Title: Human milk fat globule membrane compared with whole milk fat globules

Human breast milk fat globules were analysed either whole or after their surrounding membrane had been isolated. Each membrane sample was paired with a globule sample from the same milk, and proteins were quantified by label-free spectral counting. Isolating the membrane should enrich integral membrane proteins and deplete soluble proteins that cling to or are trapped in the globules.

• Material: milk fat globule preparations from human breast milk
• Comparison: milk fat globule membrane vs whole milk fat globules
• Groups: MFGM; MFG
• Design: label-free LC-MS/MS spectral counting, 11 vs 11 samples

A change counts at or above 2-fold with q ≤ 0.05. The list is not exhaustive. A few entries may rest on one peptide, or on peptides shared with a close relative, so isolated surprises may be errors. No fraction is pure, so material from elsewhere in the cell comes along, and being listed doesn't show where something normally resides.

Of 5858 proteins compared, 190 were higher and 114 lower in “MFGM” than in “MFG”.

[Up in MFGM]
• TYK2 – Non-receptor tyrosine-protein kinase TYK2 [P29597] [11-fold, 11/11 agree]
• UBE3B – Ubiquitin-protein ligase E3B [Q7Z3V4] [10-fold, 11/11 agree]
• NBAS – NBAS subunit of NRZ tethering complex [A2RRP1] [10-fold, 11/11 agree]
• GNPAT – Dihydroxyacetone phosphate acyltransferase [O15228] [8.7-fold, 10/11 agree]
• STEAP2 – Metalloreductase STEAP2 [Q8NFT2] [8.6-fold, 11/11 agree]
• ITPR1 – Inositol 1,4,5-trisphosphate-gated calcium channel ITPR1 [Q14643] [8.4-fold, 11/11 agree]
• TBC1D8 – TBC1 domain family member 8 [O95759] [8-fold, 10/11 agree]
• CLSTN3 – Calsyntenin-3 [Q9BQT9] [8-fold, 11/11 agree]
• TTC7B – Tetratricopeptide repeat protein 7B [Q86TV6] [7.8-fold, 11/11 agree]
• DENND3 – DENN domain-containing protein 3 [A2RUS2] [7.5-fold, 10/11 agree]
• JAK2 – Tyrosine-protein kinase JAK2 [O60674] [7.4-fold, 10/11 agree]
• UNC13B – Protein unc-13 homolog B [O14795] [7.3-fold, 11/11 agree]
• OSBPL8 – Oxysterol-binding protein-related protein 8 [Q9BZF1] [7.3-fold, 10/11 agree]
• PLXND1 – Plexin-D1 [Q9Y4D7] [7.1-fold, 8/11 agree]
• TRPM4 – Transient receptor potential cation channel subfamily M member 4 [Q8TD43] [6.9-fold, 11/11 agree]
• CADPS2 – Calcium-dependent secretion activator 2 [Q86UW7] [6.5-fold, 10/11 agree]
• SH3BP4 – SH3 domain-binding protein 4 [Q9P0V3] [6.4-fold, 11/11 agree]
• RHOBTB3 – Rho-related BTB domain-containing protein 3 [O94955] [6.4-fold, 11/11 agree]
• NFXL1 – NF-X1-type zinc finger protein NFXL1 [Q6ZNB6] [6.2-fold, 11/11 agree]
• RALGAPB – Ral GTPase-activating protein subunit beta [Q86X10] [6.2-fold, 11/11 agree]
• DNAJC13 – DnaJ homolog subfamily C member 13 [O75165] [6.2-fold, 11/11 agree]
• KCNQ1 – Potassium voltage-gated channel subfamily KQT member 1 [P51787] [6.1-fold, 11/11 agree]
• GRK6 – G protein-coupled receptor kinase 6 [P43250] [6.1-fold, 10/11 agree]
• PGS1 – CDP-diacylglycerol--glycerol-3-phosphate 3-phosphatidyltransferase, mitochondrial [Q32NB8] [6-fold, 10/11 agree]
• SPTAN1 – Spectrin alpha chain, non-erythrocytic 1 [Q13813] [6-fold, 11/11 agree]
• PRKCE – Protein kinase C epsilon type [Q02156] [5.7-fold, 11/11 agree]
• PTDSS1 – Phosphatidylserine synthase 1 [P48651] [5.6-fold, 11/11 agree]
• SNAP47 – Synaptosomal-associated protein 47 [Q5SQN1] [5.6-fold, 9/11 agree]
• TLR6 – Toll-like receptor 6 [Q9Y2C9] [5.6-fold, 11/11 agree]
• MYO5C – Unconventional myosin-Vc [Q9NQX4] [5.5-fold, 11/11 agree]
• PIEZO1 – Piezo-type mechanosensitive ion channel component 1 [Q92508] [5.3-fold, 11/11 agree]
• SPTLC1 – Serine palmitoyltransferase 1 [O15269] [5.2-fold, 11/11 agree]
• MTOR – Serine/threonine-protein kinase mTOR [P42345] [5.1-fold, 9/11 agree]
• ATP13A1 – Endoplasmic reticulum transmembrane helix translocase [Q9HD20] [5-fold, 10/11 agree]
• ARAF – Serine/threonine-protein kinase A-Raf [P10398] [4.9-fold, 11/11 agree]
• EPHA7 – Ephrin type-A receptor 7 [Q15375] [4.8-fold, 10/11 agree]
• SOD1 – Superoxide dismutase [Cu-Zn] [P00441] [4.8-fold, 10/11 agree]
• MUC15 – Mucin-15 [Q8N387] [4.8-fold, 11/11 agree]
• FAR1 – Fatty acyl-CoA reductase 1 [Q8WVX9] [4.7-fold, 10/11 agree]
• SPTBN1 – Spectrin beta chain, non-erythrocytic 1 [Q01082] [4.6-fold, 10/11 agree]
• PI4KA – Phosphatidylinositol 4-kinase alpha [P42356] [4.6-fold, 11/11 agree]
• WFS1 – Wolframin [O76024] [4.6-fold, 11/11 agree]
• RFFL – E3 ubiquitin-protein ligase rififylin [Q8WZ73] [4.5-fold, 11/11 agree]
• RAB3GAP2 – Rab3 GTPase-activating protein non-catalytic subunit [Q9H2M9] [4.5-fold, 10/11 agree]
• DOCK1 – Dedicator of cytokinesis protein 1 [Q14185] [4.5-fold, 9/11 agree]
• ABHD12 – Lysophosphatidylserine lipase ABHD12 [Q8N2K0] [4.5-fold, 11/11 agree]
• ATP9A – Probable phospholipid-transporting ATPase IIA [O75110] [4.5-fold, 11/11 agree]
• ARHGAP26 – Rho GTPase-activating protein 26 [Q9UNA1] [4.4-fold, 11/11 agree]
• MTMR1 – Phosphatidylinositol-3-phosphate phosphatase MTMR1 [Q13613] [4.4-fold, 11/11 agree]
• ATP11B – Phospholipid-transporting ATPase IF [Q9Y2G3] [4.4-fold, 9/11 agree]
• TMEM214 – Transmembrane protein 214 [Q6NUQ4] [4.3-fold, 10/11 agree]
• IGF2R – Cation-independent mannose-6-phosphate receptor [P11717] [4.3-fold, 10/11 agree]
• DYNLRB1 – Dynein light chain roadblock-type 1 [Q9NP97] [4.2-fold, 11/11 agree]
• COX6B1 – Cytochrome c oxidase subunit 6B1 [P14854] [4.2-fold, 11/11 agree]
• TCIRG1 – V-type proton ATPase 116 kDa subunit a 3 [Q13488] [4.1-fold, 11/11 agree]
• C6orf120 – UPF0669 protein C6orf120 [Q7Z4R8] [4-fold, 10/11 agree]
• MYO18A – Unconventional myosin-XVIIIa [Q92614] [4-fold, 10/11 agree]
• EXOC7 – Exocyst complex component 7 [Q9UPT5] [4-fold, 10/11 agree]
• ACAP2 – Arf-GAP with coiled-coil, ANK repeat and PH domain-containing protein 2 [Q15057] [3.9-fold, 10/11 agree]
• CYC1 – Cytochrome c1, heme protein, mitochondrial [P08574] [3.9-fold, 11/11 agree]
• TMTC3 – Protein O-mannosyl-transferase TMTC3 [Q6ZXV5] [3.9-fold, 10/11 agree]
• SPTLC2 – Serine palmitoyltransferase 2 [O15270] [3.9-fold, 11/11 agree]
• PNPLA6 – Patatin-like phospholipase domain-containing protein 6 [Q8IY17] [3.9-fold, 10/11 agree]
• BTN2A1 – Butyrophilin subfamily 2 member A1 [Q7KYR7] [3.9-fold, 11/11 agree]
• AP2A2 – AP-2 complex subunit alpha-2 [O94973] [3.8-fold, 8/11 agree]
• ACOT8 – Acyl-coenzyme A thioesterase 8 [O14734] [3.8-fold, 9/11 agree]
• CYB5R1 – NADH-cytochrome b5 reductase 1 [Q9UHQ9] [3.8-fold, 10/11 agree]
• PLD2 – Phospholipase D2 [O14939] [3.7-fold, 10/11 agree]
• SELENOM – Selenoprotein M [Q8WWX9] [3.7-fold, 8/11 agree]
• STK11 – Serine/threonine-protein kinase STK11 [Q15831] [3.7-fold, 9/11 agree]
• PCDHB4 – Protocadherin beta-4 [Q9Y5E5] [3.7-fold, 10/11 agree]
• KCTD3/SHKBP1 – BTB/POZ domain-containing protein KCTD3 [Q9Y597] [3.7-fold, 10/11 agree]
• ELMO3 – Engulfment and cell motility protein 3 [Q96BJ8] [3.7-fold, 9/11 agree]
• ALG3 – Dol-P-Man:Man(5)GlcNAc(2)-PP-Dol alpha-1,3-mannosyltransferase [Q92685] [3.7-fold, 10/11 agree]
• RRAGC/RRAGD – Ras-related GTP-binding protein C [Q9HB90] [3.6-fold, 11/11 agree]
• ZW10 – Centromere/kinetochore protein zw10 homolog [O43264] [3.6-fold, 9/11 agree]
• SCFD2 – Sec1 family domain-containing protein 2 [Q8WU76] [3.5-fold, 9/11 agree]
• SLC30A2 – Proton-coupled zinc antiporter SLC30A2 [Q9BRI3] [3.5-fold, 9/11 agree]
• EPHX4 – Epoxide hydrolase 4 [Q8IUS5] [3.5-fold, 10/11 agree]
• PNKD – Probable thioesterase PNKD [Q8N490] [3.4-fold, 10/11 agree]
• GNA15 – Guanine nucleotide-binding protein subunit alpha-15 [P30679] [3.4-fold, 11/11 agree]
• TBC1D8B – TBC1 domain family member 8B [Q0IIM8] [3.4-fold, 11/11 agree]
• TRIM4 – E3 ubiquitin-protein ligase TRIM4 [Q9C037] [3.3-fold, 11/11 agree]
• PIP5K1C – Phosphatidylinositol 4-phosphate 5-kinase type-1 gamma [O60331] [3.3-fold, 10/11 agree]
• RAB15 – Ras-related protein Rab-15 [P59190] [3.3-fold, 10/11 agree]
• LEMD2 – LEM domain-containing protein 2 [Q8NC56] [3.3-fold, 8/11 agree]
• PATJ – InaD-like protein [Q8NI35] [3.2-fold, 11/11 agree]
• ESYT1 – Extended synaptotagmin-1 [Q9BSJ8] [3.2-fold, 11/11 agree]
• ITGAV – Integrin alpha-V [P06756] [3.2-fold, 8/11 agree]
• ARRDC1 – Arrestin domain-containing protein 1 [Q8N5I2] [3.2-fold, 9/11 agree]
• MGST3 – Glutathione S-transferase 3, mitochondrial [O14880] [3.2-fold, 10/11 agree]
• ATP1A1/ATP1A2/ATP1A3 – Sodium/potassium-transporting ATPase subunit alpha-1 [P05023] [3.2-fold, 10/11 agree]
• ASCC3 – Activating signal cointegrator 1 complex subunit 3 [Q8N3C0] [3.1-fold, 9/11 agree]
• DNPEP – Aspartyl aminopeptidase [Q9ULA0] [3.1-fold, 9/11 agree]
• IQGAP2 – Ras GTPase-activating-like protein IQGAP2 [Q13576] [3.1-fold, 11/11 agree]
• RPS6KA3 – Ribosomal protein S6 kinase alpha-3 [P51812] [3.1-fold, 10/11 agree]
• MYO1D – Unconventional myosin-Id [O94832] [3.1-fold, 11/11 agree]
• PIP5K1A – Phosphatidylinositol 4-phosphate 5-kinase type-1 alpha [Q99755] [3.1-fold, 11/11 agree]
• ALG1 – Chitobiosyldiphosphodolichol beta-mannosyltransferase [Q9BT22] [3-fold, 10/11 agree]
• MAP2K3 – Dual specificity mitogen-activated protein kinase kinase 3 [P46734] [3-fold, 11/11 agree]
• CD74 – HLA class II histocompatibility antigen gamma chain [P04233] [3-fold, 10/11 agree]
• MEAK7 – MTOR-associated protein MEAK7 [Q6P9B6] [3-fold, 9/11 agree]
• HMGCL – Hydroxymethylglutaryl-CoA lyase, mitochondrial [P35914] [3-fold, 10/11 agree]
• ESYT2 – Extended synaptotagmin-2 [A0FGR8] [2.9-fold, 11/11 agree]
• RTCA – RNA 3'-terminal phosphate cyclase [O00442] [2.9-fold, 10/11 agree]
• ATP2B1 – Plasma membrane calcium-transporting ATPase 1 [P20020] [2.9-fold, 11/11 agree]
• TMEM63A – CSC1-like protein 1 [CSCL1_HUMAN] [2.9-fold, 10/11 agree]
• VPS28 – Vacuolar protein sorting-associated protein 28 homolog [Q9UK41] [2.8-fold, 11/11 agree]
• PLXNA4 – Plexin-A4 [Q9HCM2] [2.8-fold, 9/11 agree]
• NDUFS1 – NADH-ubiquinone oxidoreductase 75 kDa subunit, mitochondrial [P28331] [2.8-fold, 9/11 agree]
• TMEM68 – Transmembrane protein 68 [TMM68_HUMAN] [2.8-fold, 10/11 agree]
• TLR4 – Toll-like receptor 4 [O00206] [2.8-fold, 11/11 agree]
• LMF1 – Lipase maturation factor 1 [Q96S06] [2.8-fold, 9/11 agree]
• OSBPL1A – Oxysterol-binding protein-related protein 1 [Q9BXW6] [2.7-fold, 11/11 agree]
• ALG6 – Dolichyl pyrophosphate Man9GlcNAc2 alpha-1,3-glucosyltransferase [Q9Y672] [2.7-fold, 9/11 agree]
• APPL2 – DCC-interacting protein 13-beta [Q8NEU8] [2.7-fold, 9/11 agree]
• DNAJA4 – DnaJ homolog subfamily A member 4 [Q8WW22] [2.7-fold, 9/11 agree]
• FLOT2 – Flotillin-2 [Q14254] [2.7-fold, 10/11 agree]
• NEK7 – Serine/threonine-protein kinase Nek7 [Q8TDX7] [2.7-fold, 9/11 agree]
• PTPRF – Receptor-type tyrosine-protein phosphatase F [P10586] [2.7-fold, 11/11 agree]
• SPPL2A – Signal peptide peptidase-like 2A [Q8TCT8] [2.6-fold, 11/11 agree]
• TMEM14C – Transmembrane protein 14C [Q9P0S9] [2.6-fold, 10/11 agree]
• MTMR12 – Myotubularin-related protein 12 [Q9C0I1] [2.6-fold, 10/11 agree]
• OSBPL10 – Oxysterol-binding protein-related protein 10 [Q9BXB5] [2.6-fold, 11/11 agree]
• SKIV2L – Helicase SKI2W [SKIV2_HUMAN] [2.6-fold, 9/11 agree]
• MPP5 – MAGUK p55 subfamily member 5 [MPP5_HUMAN] [2.6-fold, 11/11 agree]
• NDUFA8 – NADH dehydrogenase [ubiquinone] 1 alpha subcomplex subunit 8 [P51970] [2.6-fold, 10/11 agree]
• RAB3GAP1 – Rab3 GTPase-activating protein catalytic subunit [Q15042] [2.6-fold, 11/11 agree]
• PLIN5 – Perilipin-5 [Q00G26] [2.6-fold, 9/11 agree]
• SDHA – Succinate dehydrogenase [ubiquinone] flavoprotein subunit, mitochondrial [P31040] [2.6-fold, 11/11 agree]
• TTC39B – Tetratricopeptide repeat protein 39B [Q5VTQ0] [2.5-fold, 10/11 agree]
• NCK1/NCK2 – SH2/SH3 adapter protein NCK1 [P16333] [2.5-fold, 9/11 agree]
• ALG9 – Alpha-1,2-mannosyltransferase ALG9 [Q9H6U8] [2.5-fold, 10/11 agree]
• ALDH3A2 – Aldehyde dehydrogenase family 3 member A2 [P51648] [2.5-fold, 10/11 agree]
• KIAA2013 – Uncharacterized protein KIAA2013 [Q8IYS2] [2.5-fold, 10/11 agree]
• UBE4A – Ubiquitin conjugation factor E4 A [Q14139] [2.5-fold, 10/11 agree]
• KIAA1324 – UPF0577 protein KIAA1324 [K1324_HUMAN] [2.5-fold, 10/11 agree]
• CYP20A1 – Cytochrome P450 20A1 [Q6UW02] [2.5-fold, 10/11 agree]
• RIT1 – GTP-binding protein Rit1 [Q92963] [2.5-fold, 10/11 agree]
• CYP51A1 – Lanosterol 14-alpha demethylase [Q16850] [2.5-fold, 10/11 agree]
• FRK – Tyrosine-protein kinase FRK [P42685] [2.4-fold, 11/11 agree]
• VPS13C – Intermembrane lipid transfer protein VPS13C [Q709C8] [2.4-fold, 8/11 agree]
• ANO10 – Anoctamin-10 [Q9NW15] [2.4-fold, 10/11 agree]
• PTPN6 – Tyrosine-protein phosphatase non-receptor type 6 [P29350] [2.4-fold, 9/11 agree]
• SLC30A7 – Zinc transporter 7 [Q8NEW0] [2.4-fold, 11/11 agree]
• KCNN4 – Intermediate conductance calcium-activated potassium channel protein 4 [O15554] [2.4-fold, 10/11 agree]
• ACOX1 – Peroxisomal acyl-coenzyme A oxidase 1 [Q15067] [2.4-fold, 10/11 agree]
• VPS4A – Vacuolar protein sorting-associated protein 4A [Q9UN37] [2.4-fold, 11/11 agree]
• RSPRY1 – RING finger and SPRY domain-containing protein 1 [Q96DX4] [2.4-fold, 11/11 agree]
• ACOX3 – Peroxisomal acyl-coenzyme A oxidase 3 [O15254] [2.4-fold, 11/11 agree]
• PEX11B – Peroxisomal membrane protein 11B [O96011] [2.4-fold, 11/11 agree]
• CASP4 – Caspase-4 [P49662] [2.4-fold, 8/11 agree]
• ATP13A4 – Probable cation-transporting ATPase 13A4 [Q4VNC1] [2.4-fold, 10/11 agree]
• SLC1A2 – Excitatory amino acid transporter 2 [P43004] [2.4-fold, 10/11 agree]
• ALG12 – Dol-P-Man:Man(7)GlcNAc(2)-PP-Dol alpha-1,6-mannosyltransferase [Q9BV10] [2.4-fold, 10/11 agree]
• SLC9A1 – Sodium/hydrogen exchanger 1 [P19634] [2.3-fold, 9/11 agree]
• ACACA – Acetyl-CoA carboxylase 1 [Q13085] [2.3-fold, 11/11 agree]
• SLC7A2 – Cationic amino acid transporter 2 [P52569] [2.3-fold, 10/11 agree]
• MBOAT7 – Membrane-bound acylglycerophosphatidylinositol O-acyltransferase MBOAT7 [Q96N66] [2.3-fold, 10/11 agree]
• BCR – Breakpoint cluster region protein [P11274] [2.3-fold, 9/11 agree]
• ITGA6 – Integrin alpha-6 [P23229] [2.3-fold, 9/11 agree]
• EFR3A – Protein EFR3 homolog A [Q14156] [2.3-fold, 11/11 agree]
• ABHD17C – Alpha/beta hydrolase domain-containing protein 17C [Q6PCB6] [2.3-fold, 10/11 agree]
• SACM1L – Phosphatidylinositol-3-phosphatase SAC1 [Q9NTJ5] [2.3-fold, 11/11 agree]
• RNF170 – E3 ubiquitin-protein ligase RNF170 [Q96K19] [2.3-fold, 11/11 agree]
• MYO1C – Unconventional myosin-Ic [O00159] [2.3-fold, 11/11 agree]
• LNPEP – Leucyl-cystinyl aminopeptidase [Q9UIQ6] [2.2-fold, 10/11 agree]
• CAD – Multifunctional protein CAD [P27708] [2.2-fold, 9/11 agree]
• SPINT2 – Kunitz-type protease inhibitor 2 [O43291] [2.2-fold, 11/11 agree]
• SNX9 – Sorting nexin-9 [Q9Y5X1] [2.2-fold, 10/11 agree]
• HYCC1 – Hyccin [Q9BYI3] [2.2-fold, 11/11 agree]
• TBC1D15 – TBC1 domain family member 15 [Q8TC07] [2.2-fold, 10/11 agree]
• PTPRA – Receptor-type tyrosine-protein phosphatase alpha [P18433] [2.1-fold, 11/11 agree]
• LHFPL2 – LHFPL tetraspan subfamily member 2 protein [Q6ZUX7] [2.1-fold, 10/11 agree]
• TNFRSF1A – Tumor necrosis factor receptor superfamily member 1A [P19438] [2.1-fold, 9/11 agree]
• CNNM3 – Metal transporter CNNM3 [Q8NE01] [2.1-fold, 10/11 agree]
• GBF1 – Golgi-specific brefeldin A-resistance guanine nucleotide exchange factor 1 [Q92538] [2.1-fold, 9/11 agree]
• STEAP3 – Metalloreductase STEAP3 [Q658P3] [2.1-fold, 10/11 agree]
• TMED3 – Transmembrane emp24 domain-containing protein 3 [Q9Y3Q3] [2.1-fold, 10/11 agree]
• PTPRJ – Receptor-type tyrosine-protein phosphatase eta [Q12913] [2.1-fold, 10/11 agree]
• UBXN6 – UBX domain-containing protein 6 [Q9BZV1] [2.1-fold, 10/11 agree]
• S100A1 – Protein S100-A1 [P23297] [2.1-fold, 11/11 agree]
• ABCD1 – ATP-binding cassette sub-family D member 1 [P33897] [2.1-fold, 9/11 agree]
• ILVBL – Acetolactate synthase-like protein [ILVBL_HUMAN] [2.1-fold, 10/11 agree]
• WDR37 – WD repeat-containing protein 37 [Q9Y2I8] [2-fold, 9/11 agree]
• OSBPL2 – Oxysterol-binding protein-related protein 2 [Q9H1P3] [2-fold, 10/11 agree]
• TCAF2 – TRPM8 channel-associated factor 2 [A6NFQ2] [2-fold, 10/11 agree]
• VDAC2 – Non-selective voltage-gated ion channel VDAC2 [P45880] [2-fold, 9/11 agree]
• ALG2 – Alpha-1,3/1,6-mannosyltransferase ALG2 [Q9H553] [2-fold, 11/11 agree]
• NDUFA10 – NADH dehydrogenase [ubiquinone] 1 alpha subcomplex subunit 10, mitochondrial [O95299] [2-fold, 11/11 agree]

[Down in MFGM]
• F5 – Coagulation factor V [P12259] [7.2-fold, 9/11 agree]
• FABP5 – Fatty acid-binding protein 5 [Q01469] [6.8-fold, 10/11 agree]
• MRAS – Ras-related protein M-Ras [O14807] [6.8-fold, 10/11 agree]
• CA2 – Carbonic anhydrase 2 [P00918] [6.6-fold, 11/11 agree]
• CST3 – Cystatin-C [P01034] [5.9-fold, 8/11 agree]
• PROS1 – Vitamin K-dependent protein S [P07225] [5.8-fold, 9/11 agree]
• GCHFR – GTP cyclohydrolase 1 feedback regulatory protein [P30047] [4.9-fold, 10/11 agree]
• GAS6 – Growth arrest-specific protein 6 [Q14393] [4.9-fold, 9/11 agree]
• GSS – Glutathione synthetase [P48637] [4.6-fold, 10/11 agree]
• CP – Ceruloplasmin [P00450] [4.5-fold, 8/11 agree]
• BLMH – Bleomycin hydrolase [Q13867] [4.5-fold, 11/11 agree]
• SERPINA3 – Alpha-1-antichymotrypsin [P01011] [4-fold, 10/11 agree]
• SFRP1 – Secreted frizzled-related protein 1 [Q8N474] [3.8-fold, 9/11 agree]
• DDAH1 – N(G),N(G)-dimethylarginine dimethylaminohydrolase 1 [O94760] [3.8-fold, 11/11 agree]
• APOH – Beta-2-glycoprotein 1 [P02749] [3.7-fold, 11/11 agree]
• PYGL – Glycogen phosphorylase, liver form [P06737] [3.6-fold, 11/11 agree]
• EIF3J – Eukaryotic translation initiation factor 3 subunit J [O75822] [3.6-fold, 11/11 agree]
• TYMP – Thymidine phosphorylase [P19971] [3.5-fold, 10/11 agree]
• YBX1 – Y-box-binding protein 1 [P67809] [3.4-fold, 10/11 agree]
• PA2G4 – Proliferation-associated protein 2G4 [Q9UQ80] [3.3-fold, 10/11 agree]
• SIL1 – Nucleotide exchange factor SIL1 [Q9H173] [3.3-fold, 10/11 agree]
• ME1 – NADP-dependent malic enzyme [P48163] [3.2-fold, 9/11 agree]
• CAST – Calpastatin [P20810] [3.2-fold, 9/11 agree]
• PSMA1 – Proteasome subunit alpha type-1 [P25786] [3.1-fold, 11/11 agree]
• FKBP3 – Peptidyl-prolyl cis-trans isomerase FKBP3 [Q00688] [3.1-fold, 11/11 agree]
• NSFL1C – NSFL1 cofactor p47 [Q9UNZ2] [3.1-fold, 11/11 agree]
• LGALS3 – Galectin-3 [P17931] [3.1-fold, 11/11 agree]
• RPS10 – Small ribosomal subunit protein eS10 [P46783] [3.1-fold, 11/11 agree]
• RPL31 – Large ribosomal subunit protein eL31 [P62899] [3-fold, 10/11 agree]
• TNFSF13 – Tumor necrosis factor ligand superfamily member 13 [O75888] [3-fold, 9/11 agree]
• ARF1/ARF3 – ADP-ribosylation factor 1 [P84077] [3-fold, 11/11 agree]
• QSOX1 – Sulfhydryl oxidase 1 [O00391] [3-fold, 9/11 agree]
• MOXD1 – DBH-like monooxygenase protein 1 [Q6UVY6] [3-fold, 8/11 agree]
• LBP – Lipopolysaccharide-binding protein [P18428] [3-fold, 10/11 agree]
• STIP1 – Stress-induced-phosphoprotein 1 [P31948] [2.9-fold, 11/11 agree]
• TPD52L2 – Tumor protein D54 [O43399] [2.9-fold, 11/11 agree]
• CSN3 – Kappa-casein [P07498] [2.9-fold, 9/11 agree]
• MSN – Moesin [P26038] [2.9-fold, 10/11 agree]
• NAP1L4 – Nucleosome assembly protein 1-like 4 [Q99733] [2.9-fold, 11/11 agree]
• RALA – Ras-related protein Ral-A [P11233] [2.9-fold, 10/11 agree]
• TKFC – Triokinase/FMN cyclase [Q3LXA3] [2.8-fold, 11/11 agree]
• TF – Serotransferrin [P02787] [2.8-fold, 8/11 agree]
• RPS15 – Small ribosomal subunit protein uS19 [P62841] [2.8-fold, 10/11 agree]
• CAB39L – Calcium-binding protein 39-like [Q9H9S4] [2.8-fold, 10/11 agree]
• KNG1 – Kininogen-1 [P01042] [2.8-fold, 8/11 agree]
• GLTP – Glycolipid transfer protein [Q9NZD2] [2.7-fold, 9/11 agree]
• NRAS – GTPase NRas [P01111] [2.7-fold, 10/11 agree]
• P0DOX5 – Immunoglobulin gamma-1 heavy chain [2.7-fold, 10/11 agree]
• LCP1 – Plastin-2 [P13796] [2.6-fold, 10/11 agree]
• YBX3 – Y-box-binding protein 3 [P16989] [2.6-fold, 10/11 agree]
• SERPINA1 – Alpha-1-antitrypsin [P01009] [2.6-fold, 10/11 agree]
• C18orf32 – UPF0729 protein C18orf32 [Q8TCD1] [2.6-fold, 10/11 agree]
• MTHFD1 – C-1-tetrahydrofolate synthase, cytoplasmic [P11586] [2.6-fold, 9/11 agree]
• RAB1A – Ras-related protein Rab-1A [P62820] [2.6-fold, 11/11 agree]
• CSN2 – Beta-casein [P05814] [2.6-fold, 9/11 agree]
• ZG16B – Zymogen granule protein 16 homolog B [ZG16B_HUMAN] [2.6-fold, 9/11 agree]
• BZW2 – Basic leucine zipper and W2 domain-containing protein 2 [BZW2_HUMAN] [2.6-fold, 9/11 agree]
• TKT – Transketolase [P29401] [2.6-fold, 11/11 agree]
• AHCY – Adenosylhomocysteinase [P23526] [2.6-fold, 10/11 agree]
• F10 – Coagulation factor X [P00742] [2.6-fold, 10/11 agree]
• ADH5 – Alcohol dehydrogenase class-3 [P11766] [2.5-fold, 10/11 agree]
• MANF – Mesencephalic astrocyte-derived neurotrophic factor [P55145] [2.5-fold, 8/11 agree]
• CEL – Bile salt-activated lipase [P19835] [2.5-fold, 10/11 agree]
• RPL26 – Large ribosomal subunit protein uL24 [P61254] [2.5-fold, 9/11 agree]
• CAPG – Macrophage-capping protein [P40121] [2.5-fold, 11/11 agree]
• SPP1 – Osteopontin [P10451] [2.5-fold, 9/11 agree]
• RPLP2 – Large ribosomal subunit protein P2 [P05387] [2.4-fold, 11/11 agree]
• C3 – Complement C3 [P01024] [2.4-fold, 9/11 agree]
• PTGR1 – Prostaglandin reductase 1 [Q14914] [2.4-fold, 11/11 agree]
• GPT – Alanine aminotransferase 1 [P24298] [2.4-fold, 10/11 agree]
• GPI – Glucose-6-phosphate isomerase [P06744] [2.4-fold, 10/11 agree]
• GLB1 – Beta-galactosidase [P16278] [2.4-fold, 9/11 agree]
• RPS11 – Small ribosomal subunit protein uS17 [P62280] [2.4-fold, 11/11 agree]
• TAGLN2 – Transgelin-2 [P37802] [2.4-fold, 10/11 agree]
• SERBP1 – Plasminogen activator inhibitor 1 RNA-binding protein [PAIRB_HUMAN] [2.4-fold, 10/11 agree]
• PFN1 – Profilin-1 [P07737] [2.4-fold, 11/11 agree]
• PSMB2 – Proteasome subunit beta type-2 [P49721] [2.4-fold, 10/11 agree]
• RPL23A – Large ribosomal subunit protein uL23 [P62750] [2.3-fold, 10/11 agree]
• CTTN – Src substrate cortactin [Q14247] [2.3-fold, 10/11 agree]
• ENO1 – Alpha-enolase [P06733] [2.3-fold, 11/11 agree]
• CBR1 – Carbonyl reductase [NADPH] 1 [P16152] [2.3-fold, 8/11 agree]
• GLOD4 – Glyoxalase domain-containing protein 4 [Q9HC38] [2.3-fold, 10/11 agree]
• CTSD – Cathepsin D [P07339] [2.3-fold, 11/11 agree]
• LAP3 – Cytosol aminopeptidase [P28838] [2.3-fold, 10/11 agree]
• PNP – Purine nucleoside phosphorylase [P00491] [2.3-fold, 10/11 agree]
• ANXA3 – Annexin A3 [P12429] [2.2-fold, 10/11 agree]
• PSMB1 – Proteasome subunit beta type-1 [P20618] [2.2-fold, 11/11 agree]
• RAB7A – Ras-related protein Rab-7a [P51149] [2.2-fold, 11/11 agree]
• PSMA3 – Proteasome subunit alpha type-3 [P25788] [2.2-fold, 10/11 agree]
• NAMPT – Nicotinamide phosphoribosyltransferase [P43490] [2.2-fold, 10/11 agree]
• RPL38 – Large ribosomal subunit protein eL38 [P63173] [2.2-fold, 11/11 agree]
• MDH1 – Malate dehydrogenase, cytoplasmic [P40925] [2.2-fold, 10/11 agree]
• ALDOC – Fructose-bisphosphate aldolase C [P09972] [2.2-fold, 10/11 agree]
• PPP1R7 – Protein phosphatase 1 regulatory subunit 7 [Q15435] [2.2-fold, 10/11 agree]
• RPL5 – Large ribosomal subunit protein uL18 [P46777] [2.2-fold, 11/11 agree]
• S100A9 – Protein S100-A9 [P06702] [2.2-fold, 9/11 agree]
• AIF1L – Allograft inflammatory factor 1-like [Q9BQI0] [2.2-fold, 10/11 agree]
• LRG1 – Leucine-rich alpha-2-glycoprotein [P02750] [2.1-fold, 10/11 agree]
• RPSA – Small ribosomal subunit protein uS2 [P08865] [2.1-fold, 11/11 agree]
• TPD52 – Tumor protein D52 [P55327] [2.1-fold, 9/11 agree]
• FDPS – Farnesyl pyrophosphate synthase [P14324] [2.1-fold, 9/11 agree]
• PSME2 – Proteasome activator complex subunit 2 [Q9UL46] [2.1-fold, 10/11 agree]
• CAP1 – Adenylyl cyclase-associated protein 1 [Q01518] [2.1-fold, 11/11 agree]
• A1BG – Alpha-1B-glycoprotein [P04217] [2.1-fold, 10/11 agree]
• VIM – Vimentin [P08670] [2.1-fold, 8/11 agree]
• RPS17 – Small ribosomal subunit protein eS17 [P08708] [2.1-fold, 11/11 agree]
• ALB – Albumin [P02768] [2.1-fold, 9/11 agree]
• LTF – Lactotransferrin [P02788] [2-fold, 9/11 agree]
• PSMB6 – Proteasome subunit beta type-6 [P28072] [2-fold, 11/11 agree]
• NANS – N-acetylneuraminate-9-phosphate synthase [Q9NR45] [2-fold, 10/11 agree]
• COPS8 – COP9 signalosome complex subunit 8 [Q99627] [2-fold, 10/11 agree]
• MIF – Macrophage migration inhibitory factor [P14174] [2-fold, 11/11 agree]
• WARS1 – Tryptophan--tRNA ligase, cytoplasmic [P23381] [2-fold, 10/11 agree]
• HNRNPA2B1 – Heterogeneous nuclear ribonucleoproteins A2/B1 [P22626] [2-fold, 9/11 agree]

Proteins higher in the membrane fraction include many integral membrane channels and transporters, such as the IP3 receptor ITPR1, TRPM4, KCNQ1 and the sodium/potassium ATPase, along with signalling kinases such as JAK2 and TYK2. Proteins lower in the membrane fraction include soluble milk-serum proteins, such as ceruloplasmin, serotransferrin, albumin, beta-casein, complement C3 and coagulation factor V, together with many cytosolic proteins such as carbonic anhydrase 2, FABP5, ribosomal proteins and proteasome subunits.